**SCPEP1 Carboxypeptidase in Canis lupus**

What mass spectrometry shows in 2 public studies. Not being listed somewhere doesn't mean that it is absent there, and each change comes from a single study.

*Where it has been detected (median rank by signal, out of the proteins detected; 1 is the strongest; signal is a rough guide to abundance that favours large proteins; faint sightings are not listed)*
- MDCK cells (Canis lupus familiaris with Influenza A virus)	#430 of 1300 (1 study)
- SI-6 cells (Canis lupus familiaris with Influenza A virus)	#660 of 1300 (1 study)
- endothelial colony-forming cells	#2100 of 7200 (1 study)